TCDM_00204, Uncharacterized protein in Trypanosoma cruzi

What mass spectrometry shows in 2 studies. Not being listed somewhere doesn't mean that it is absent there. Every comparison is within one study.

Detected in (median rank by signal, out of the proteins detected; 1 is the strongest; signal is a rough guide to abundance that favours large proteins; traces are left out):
- cultured cells | rank 1800 of 3400 (2 studies, 1600 to 2000)

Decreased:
- Trypanosoma cruzi Sylvio X10 metacyclic trypomastigotes purified from culture vs Trypanosoma cruzi Sylvio X10 epimastigotes from axenic culture | metacyclic trypomastigotes vs epimastigotes | 2.1-fold (n=4)
- Trypanosoma cruzi Sylvio X10 amastigotes purified from infected H9-C2 cardiomyocyte cultures vs Trypanosoma cruzi Sylvio X10 epimastigotes from axenic culture | amastigotes vs epimastigotes | 2.8-fold (n=4)
- Trypanosoma cruzi Sylvio X10 cell culture-derived trypomastigotes from infected H9-C2 cardiomyocyte cultures vs Trypanosoma cruzi Sylvio X10 epimastigotes from axenic culture | cell-derived trypomastigotes vs epimastigotes | 2.9-fold (n=4)